== abhd10a Abhydrolase domain-containing 10, depalmitoylase a in Danio rerio [A0A0R4ILM1] ==

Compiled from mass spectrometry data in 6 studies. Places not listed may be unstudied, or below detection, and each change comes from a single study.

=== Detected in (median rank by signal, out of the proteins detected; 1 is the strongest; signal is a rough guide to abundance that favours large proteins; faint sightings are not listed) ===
  sperm [#1100 of 4700 (1 study)]
  eye [#1600 of 2700 (1 study)]
  ventricle [#2800 of 5000 (1 study)]
  larval trunk [#3100 of 5700 (1 study)]
  embryo [#4000 of 7700 (1 study)]

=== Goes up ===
  zebrafish PAC2 embryonic cell line cultured cells; day 28 (late stationary phase) vs day 4 (early exponential phase): 1.6-fold (n=3)